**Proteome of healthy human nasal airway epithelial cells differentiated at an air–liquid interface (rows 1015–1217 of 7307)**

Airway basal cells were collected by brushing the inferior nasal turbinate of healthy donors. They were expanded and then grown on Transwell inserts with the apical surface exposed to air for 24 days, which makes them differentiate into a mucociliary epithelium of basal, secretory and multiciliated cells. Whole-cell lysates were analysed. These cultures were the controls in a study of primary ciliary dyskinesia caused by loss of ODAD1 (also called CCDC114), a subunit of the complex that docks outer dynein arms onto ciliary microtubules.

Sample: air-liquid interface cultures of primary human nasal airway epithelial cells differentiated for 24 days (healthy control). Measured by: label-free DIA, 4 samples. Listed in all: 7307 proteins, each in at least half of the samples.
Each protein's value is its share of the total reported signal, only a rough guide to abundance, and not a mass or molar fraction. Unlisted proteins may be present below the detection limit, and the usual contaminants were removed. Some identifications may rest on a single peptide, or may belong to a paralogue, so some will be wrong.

1015. SEC24C Protein transport protein Sec24C [P53992] [0.017%]
1016. ARF6 ADP-ribosylation factor 6 [P62330] [0.017%]
1017. SDC1 Syndecan-1 [P18827] [0.017%]
1018. COPS3 COP9 signalosome complex subunit 3 [Q9UNS2] [0.017%]
1019. GLB1 Beta-galactosidase [P16278] [0.017%]
1020. SNRPD3 Small nuclear ribonucleoprotein Sm D3 [P62318] [0.017%]
1021. RPL38 Large ribosomal subunit protein eL38 [P63173] [0.017%]
1022. NME7 Nucleoside diphosphate kinase homolog 7 [Q9Y5B8] [0.017%]
1023. VILL Villin-like protein [O15195] [0.017%]
1024. MUC5AC Mucin-5AC [P98088] [0.017%]
1025. COPZ1 Coatomer subunit zeta-1 [P61923] [0.017%]
1026. TUBB6 Tubulin beta-6 chain [Q9BUF5] [0.017%]
1027. NDUFA7 NADH dehydrogenase [ubiquinone] 1 alpha subcomplex subunit 7 [O95182] [0.017%]
1028. PLS1 Plastin-1 [Q14651] [0.017%]
1029. COPG1 Coatomer subunit gamma-1 [Q9Y678] [0.017%]
1030. PSPC1 Paraspeckle component 1 [Q8WXF1] [0.017%]
1031. PSMD11 26S proteasome non-ATPase regulatory subunit 11 [O00231] [0.017%]
1032. GART Trifunctional purine biosynthetic protein adenosine-3 [P22102] [0.017%]
1033. DNAI1 Dynein axonemal intermediate chain 1 [Q9UI46] [0.017%]
1034. NOMO1 BOS complex subunit NOMO1 [Q15155] [0.017%]
1035. ATP6V1E1 V-type proton ATPase subunit E 1 [P36543] [0.017%]
1036. TXNRD1 Thioredoxin reductase 1, cytoplasmic [Q16881] [0.017%]
1037. MYO1B Unconventional myosin-Ib [O43795] [0.017%]
1038. EIF4E Eukaryotic translation initiation factor 4E [P06730] [0.017%]
1039. PPP1CB Serine/threonine-protein phosphatase PP1-beta catalytic subunit [P62140] [0.017%]
1040. NIPSNAP3A Protein NipSnap homolog 3A [Q9UFN0] [0.016%]
1041. EML2 Echinoderm microtubule-associated protein-like 2 [O95834] [0.016%]
1042. EIF3L Eukaryotic translation initiation factor 3 subunit L [Q9Y262] [0.016%]
1043. PPA2 Inorganic pyrophosphatase 2, mitochondrial [Q9H2U2] [0.016%]
1044. CRYM Ketimine reductase mu-crystallin [Q14894] [0.016%]
1045. EFTUD2 116 kDa U5 small nuclear ribonucleoprotein component [Q15029] [0.016%]
1046. ETFDH Electron transfer flavoprotein-ubiquinone oxidoreductase, mitochondrial [Q16134] [0.016%]
1047. FAM184A Protein FAM184A [Q8NB25] [0.016%, found in 3 of 4]
1048. STT3A Dolichyl-diphosphooligosaccharide--protein glycosyltransferase subunit STT3A [P46977] [0.016%]
1049. UBXN1 UBX domain-containing protein 1 [Q04323] [0.016%]
1050. DIABLO Diablo IAP-binding mitochondrial protein [Q9NR28] [0.016%]
1051. NUMA1 Nuclear mitotic apparatus protein 1 [Q14980] [0.016%]
1052. PRPF8 Pre-mRNA-processing-splicing factor 8 [Q6P2Q9] [0.016%]
1053. NUCB1 Nucleobindin-1 [Q02818] [0.016%]
1054. PSMB10 Proteasome subunit beta type-10 [P40306] [0.016%]
1055. TTLL12 Tubulin--tyrosine ligase-like protein 12 [Q14166] [0.016%]
1056. RHCG Ammonium transporter Rh type C [Q9UBD6] [0.016%]
1057. CIMAP1B Ciliary microtubule associated protein 1B [A8MYP8] [0.016%]
1058. NDUFA12 NADH dehydrogenase [ubiquinone] 1 alpha subcomplex subunit 12 [Q9UI09] [0.016%]
1059. PCMT1 Protein-L-isoaspartate(D-aspartate) O-methyltransferase [P22061] [0.016%]
1060. SUCLA2 Succinate--CoA ligase [ADP-forming] subunit beta, mitochondrial [Q9P2R7] [0.016%]
1061. PSMD14 26S proteasome non-ATPase regulatory subunit 14 [O00487] [0.016%]
1062. DDX6 Probable ATP-dependent RNA helicase DDX6 [P26196] [0.016%]
1063. IMPDH2 Inosine-5'-monophosphate dehydrogenase 2 [P12268] [0.016%]
1064. FAM120A Constitutive coactivator of PPAR-gamma-like protein 1 [Q9NZB2] [0.016%]
1065. TMEM43 Transmembrane protein 43 [Q9BTV4] [0.016%]
1066. EIF3E Eukaryotic translation initiation factor 3 subunit E [P60228] [0.016%]
1067. STIM1 Stromal interaction molecule 1 [Q13586] [0.016%]
1068. NHSL3 NHS-like protein 3 [Q9P206] [0.016%]
1069. GAPVD1 GTPase-activating protein and VPS9 domain-containing protein 1 [Q14C86] [0.016%]
1070. HLA-C HLA class I histocompatibility antigen, C alpha chain [P10321] [0.016%]
1071. ROPN1L Ropporin-1-like protein [Q96C74] [0.016%]
1072. CD44 CD44 antigen [P16070] [0.016%]
1073. ATAD1 Outer mitochondrial transmembrane helix translocase [Q8NBU5] [0.016%]
1074. PPM1A Protein phosphatase 1A [P35813] [0.016%]
1075. RTN3 Reticulon-3 [O95197] [0.016%]
1076. CAB39 Calcium-binding protein 39 [Q9Y376] [0.016%]
1077. MT-ATP8 ATP synthase F(0) complex subunit 8 [P03928] [0.016%]
1078. SEC11A Signal peptidase complex catalytic subunit SEC11A [P67812] [0.016%]
1079. PITPNB Phosphatidylinositol transfer protein beta isoform [P48739] [0.016%]
1080. LLGL2 LLGL scribble cell polarity complex component 2 [Q6P1M3] [0.016%]
1081. HDAC2 Histone deacetylase 2 [Q92769] [0.016%]
1082. SPTLC1 Serine palmitoyltransferase 1 [O15269] [0.016%]
1083. CPSF6 Cleavage and polyadenylation specificity factor subunit 6 [Q16630] [0.016%]
1084. TPR Nucleoprotein TPR [P12270] [0.016%]
1085. ODAD4 Outer dynein arm-docking complex subunit 4 [Q96NG3] [0.016%]
1086. MOB1A MOB kinase activator 1A [Q9H8S9] [0.016%]
1087. NME3 Nucleoside diphosphate kinase 3 [Q13232] [0.016%]
1088. PON2 Serum paraoxonase/arylesterase 2 [Q15165] [0.016%]
1089. TRIP10 Cdc42-interacting protein 4 [Q15642] [0.016%]
1090. ADD3 Gamma-adducin [Q9UEY8] [0.016%]
1091. CRYZ Quinone oxidoreductase [Q08257] [0.016%]
1092. HSD17B4 Peroxisomal multifunctional enzyme type 2 [P51659] [0.016%]
1093. CETN2 Centrin-2 [P41208] [0.016%]
1094. DCXR L-xylulose reductase [Q7Z4W1] [0.016%]
1095. GCLC Glutamate--cysteine ligase catalytic subunit [P48506] [0.016%]
1096. ARL6IP1 ADP-ribosylation factor-like protein 6-interacting protein 1 [Q15041] [0.016%]
1097. CRAT Carnitine O-acetyltransferase [P43155] [0.016%]
1098. NIPSNAP2 Protein NipSnap homolog 2 [O75323] [0.016%]
1099. GALE UDP-glucose 4-epimerase [Q14376] [0.015%]
1100. TOMM70 Mitochondrial import receptor subunit TOM70 [O94826] [0.015%]
1101. AHCYL1 S-adenosylhomocysteine hydrolase-like protein 1 [O43865] [0.015%]
1102. NUTF2 Nuclear transport factor 2 [P61970] [0.015%]
1103. LARP1 La-related protein 1 [Q6PKG0] [0.015%]
1104. MYO6 Unconventional myosin-VI [Q9UM54] [0.015%]
1105. TPPP Tubulin polymerization-promoting protein [O94811] [0.015%]
1106. AP2S1 AP-2 complex subunit sigma [P53680] [0.015%]
1107. PTGR1 Prostaglandin reductase 1 [Q14914] [0.015%]
1108. ERO1A ERO1-like protein alpha [Q96HE7] [0.015%]
1109. LAD1 Ladinin-1 [O00515] [0.015%]
1110. ATP5MF ATP synthase F(0) complex subunit f, mitochondrial [P56134] [0.015%]
1111. ITGB1 Integrin beta-1 [P05556] [0.015%]
1112. UGGT1 UDP-glucose:glycoprotein glucosyltransferase 1 [Q9NYU2] [0.015%]
1113. FBP2 Fructose-1,6-bisphosphatase isozyme 2 [O00757] [0.015%]
1114. ZYX Zyxin [Q15942] [0.015%]
1115. PNPT1 Polyribonucleotide nucleotidyltransferase 1, mitochondrial [Q8TCS8] [0.015%]
1116. SRRM1 Serine/arginine repetitive matrix protein 1 [Q8IYB3] [0.015%]
1117. KIAA1217 Sickle tail protein homolog [Q5T5P2] [0.015%]
1118. HMGN1 Non-histone chromosomal protein HMG-14 [P05114] [0.015%]
1119. TBCB Tubulin-folding cofactor B [Q99426] [0.015%]
1120. TMED5 Transmembrane emp24 domain-containing protein 5 [Q9Y3A6] [0.015%]
1121. PSMC6 26S proteasome regulatory subunit 10B [P62333] [0.015%]
1122. SCPEP1 Retinoid-inducible serine carboxypeptidase [Q9HB40] [0.015%]
1123. MACROH2A2 Core histone macro-H2A.2 [Q9P0M6] [0.015%]
1124. SMAD2 Mothers against decapentaplegic homolog 2 [Q15796] [0.015%]
1125. CSNK2A1 Casein kinase II subunit alpha [P68400] [0.015%]
1126. MCU Calcium uniporter protein, mitochondrial [Q8NE86] [0.015%]
1127. CLTB Clathrin light chain B [P09497] [0.015%]
1128. MRPL21 Large ribosomal subunit protein bL21m [Q7Z2W9] [0.015%]
1129. MAP3K19 Mitogen-activated protein kinase kinase kinase 19 [Q56UN5] [0.015%]
1130. TNC Tenascin [P24821] [0.015%]
1131. TMA7 Translation machinery-associated protein 7 [Q9Y2S6] [0.015%]
1132. CELF1 CUGBP Elav-like family member 1 [Q92879] [0.015%]
1133. U2AF2 Splicing factor U2AF 65 kDa subunit [P26368] [0.015%]
1134. EIF3D Eukaryotic translation initiation factor 3 subunit D [O15371] [0.015%]
1135. PGRMC2 Membrane-associated progesterone receptor component 2 [O15173] [0.015%]
1136. PSMD1 26S proteasome non-ATPase regulatory subunit 1 [Q99460] [0.015%]
1137. KIF21A Kinesin-like protein KIF21A [Q7Z4S6] [0.015%]
1138. IFT27 Intraflagellar transport protein 27 homolog [Q9BW83] [0.015%]
1139. ABHD14B Putative protein-lysine deacylase ABHD14B [Q96IU4] [0.015%]
1140. GCN1 Stalled ribosome sensor GCN1 [Q92616] [0.015%]
1141. OSCP1 Protein OSCP1 [Q8WVF1] [0.015%]
1142. MT-CO3 Cytochrome c oxidase subunit 3 [P00414] [0.015%]
1143. DDRGK1 DDRGK domain-containing protein 1 [Q96HY6] [0.015%]
1144. SLC16A3 Monocarboxylate transporter 4 [O15427] [0.015%]
1145. COMT Catechol O-methyltransferase [P21964] [0.015%]
1146. YAP1 Transcriptional coactivator YAP1 [P46937] [0.015%]
1147. CSE1L Exportin-2 [P55060] [0.015%]
1148. ECHDC1 Ethylmalonyl-CoA decarboxylase [Q9NTX5] [0.015%]
1149. OLA1 Obg-like ATPase 1 [Q9NTK5] [0.015%]
1150. CEPT1 Choline/ethanolaminephosphotransferase 1 [Q9Y6K0] [0.015%]
1151. DDI2 Protein DDI1 homolog 2 [Q5TDH0] [0.015%]
1152. SMC1A Structural maintenance of chromosomes protein 1A [Q14683] [0.015%]
1153. PCYOX1 Prenylcysteine oxidase 1 [Q9UHG3] [0.015%]
1154. SPCS2 Signal peptidase complex subunit 2 [Q15005] [0.015%]
1155. SLC25A10 Mitochondrial dicarboxylate carrier [Q9UBX3] [0.015%]
1156. ACSL1 Long-chain-fatty-acid--CoA ligase 1 [P33121] [0.015%]
1157. GALNT3 Polypeptide N-acetylgalactosaminyltransferase 3 [Q14435] [0.015%]
1158. CTSZ Cathepsin Z [Q9UBR2] [0.015%]
1159. RAB18 Ras-related protein Rab-18 [Q9NP72] [0.015%]
1160. CNPY2 Protein canopy homolog 2 [Q9Y2B0] [0.015%]
1161. MTCH2 Mitochondrial carrier homolog 2 [Q9Y6C9] [0.015%]
1162. PSMB2 Proteasome subunit beta type-2 [P49721] [0.015%]
1163. GFUS GDP-L-fucose synthase [Q13630] [0.015%]
1164. RPS28 Small ribosomal subunit protein eS28 [P62857] [0.015%]
1165. PEX11B Peroxisomal membrane protein 11B [O96011] [0.015%]
1166. TOM1 Target of Myb1 membrane trafficking protein [O60784] [0.015%]
1167. STAT1 Signal transducer and activator of transcription 1-alpha/beta [P42224] [0.015%]
1168. TAPBP Tapasin [O15533] [0.015%]
1169. VPS29 Vacuolar protein sorting-associated protein 29 [Q9UBQ0] [0.015%]
1170. CHMP1A Charged multivesicular body protein 1a [Q9HD42] [0.015%]
1171. TIMM13 Mitochondrial import inner membrane translocase subunit Tim13 [Q9Y5L4] [0.015%]
1172. LRPAP1 Alpha-2-macroglobulin receptor-associated protein [P30533] [0.014%]
1173. STAT3 Signal transducer and activator of transcription 3 [P40763] [0.014%]
1174. PSMD8 26S proteasome non-ATPase regulatory subunit 8 [P48556] [0.014%]
1175. DUOX1 Dual oxidase 1 [Q9NRD9] [0.014%]
1176. LYPLAL1 Lysophospholipase-like protein 1 [Q5VWZ2] [0.014%]
1177. GRB2 Growth factor receptor-bound protein 2 [P62993] [0.014%]
1178. AARS1 Alanine--tRNA ligase, cytoplasmic [P49588] [0.014%]
1179. SNRNP70 U1 small nuclear ribonucleoprotein 70 kDa [P08621] [0.014%]
1180. LSS Lanosterol synthase [P48449] [0.014%]
1181. CLPP ATP-dependent Clp protease proteolytic subunit, mitochondrial [Q16740] [0.014%]
1182. RECQL5 ATP-dependent DNA helicase Q5 [O94762] [0.014%]
1183. IGF2BP2 Insulin-like growth factor 2 mRNA-binding protein 2 [Q9Y6M1] [0.014%]
1184. SYNE2 Nesprin-2 [Q8WXH0] [0.014%]
1185. NCLN BOS complex subunit NCLN [Q969V3] [0.014%]
1186. IGFBP2 Insulin-like growth factor-binding protein 2 [P18065] [0.014%]
1187. DNASE2 Deoxyribonuclease-2-alpha [O00115] [0.014%]
1188. USO1 General vesicular transport factor p115 [O60763] [0.014%]
1189. NACA Nascent polypeptide-associated complex subunit alpha, muscle-specific form [E9PAV3] [0.014%]
1190. BTF3 Transcription factor BTF3 [P20290] [0.014%]
1191. CRYBG1 Beta/gamma crystallin domain-containing protein 1 [Q9Y4K1] [0.014%]
1192. BID BH3-interacting domain death agonist [P55957] [0.014%]
1193. CHMP2A Charged multivesicular body protein 2a [O43633] [0.014%]
1194. CMAS N-acylneuraminate cytidylyltransferase [Q8NFW8] [0.014%]
1195. PLEKHS1 Pleckstrin homology domain-containing family S member 1 [Q5SXH7] [0.014%]
1196. MAT2B Methionine adenosyltransferase 2 subunit beta [Q9NZL9] [0.014%]
1197. PKP3 Plakophilin-3 [Q9Y446] [0.014%]
1198. COPG2 Coatomer subunit gamma-2 [Q9UBF2] [0.014%]
1199. DYNC2H1 Cytoplasmic dynein 2 heavy chain 1 [Q8NCM8] [0.014%]
1200. DYNC1I2 Cytoplasmic dynein 1 intermediate chain 2 [Q13409] [0.014%]
1201. BDH1 D-beta-hydroxybutyrate dehydrogenase, mitochondrial [Q02338] [0.014%]
1202. RANBP2 E3 SUMO-protein ligase RanBP2 [P49792] [0.014%]
1203. TJP2 Tight junction protein 2 [Q9UDY2] [0.014%]
1204. RBM4 RNA-binding protein 4 [Q9BWF3] [0.014%]
1205. FUS RNA-binding protein FUS [P35637] [0.014%]
1206. PLXNB2 Plexin-B2 [O15031] [0.014%]
1207. RPS16 Small ribosomal subunit protein uS9 [P62249] [0.014%]
1208. STT3B Dolichyl-diphosphooligosaccharide--protein glycosyltransferase subunit STT3B [Q8TCJ2] [0.014%]
1209. SLC25A11 Mitochondrial 2-oxoglutarate/malate carrier protein [Q02978] [0.014%]
1210. RCN1 Reticulocalbin-1 [Q15293] [0.014%]
1211. TBCA Tubulin-specific chaperone A [O75347] [0.014%]
1212. ACADM Medium-chain specific acyl-CoA dehydrogenase, mitochondrial [P11310] [0.014%]
1213. DDX19A ATP-dependent RNA helicase DDX19A [Q9NUU7] [0.014%]
1214. GNG5 Guanine nucleotide-binding protein G(I)/G(S)/G(O) subunit gamma-5 [P63218] [0.014%]
1215. PRRC1 Protein PRRC1 [Q96M27] [0.014%]
1216. ANK3 Ankyrin-3 [Q12955] [0.014%]
1217. MTNAP1 Mitochondrial nucleoid-associated protein 1 [Q9BSJ5] [0.014%]